CTHT_0006060 (Ubiquitin-like domain-containing protein) in Chaetomium thermophilum [G0RYB1]

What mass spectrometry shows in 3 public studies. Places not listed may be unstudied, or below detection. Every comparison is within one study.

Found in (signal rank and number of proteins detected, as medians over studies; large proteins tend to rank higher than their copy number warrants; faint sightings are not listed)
• cultured cells [rank 1000 of 5000 (1 study)]
• mycelium [rank 910 of 3700 (1 study)]

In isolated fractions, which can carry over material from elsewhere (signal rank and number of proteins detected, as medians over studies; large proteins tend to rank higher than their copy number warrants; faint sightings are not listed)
• cultured cells, high-molecular-weight SEC fractions [rank 440 of 3000 (1 study)]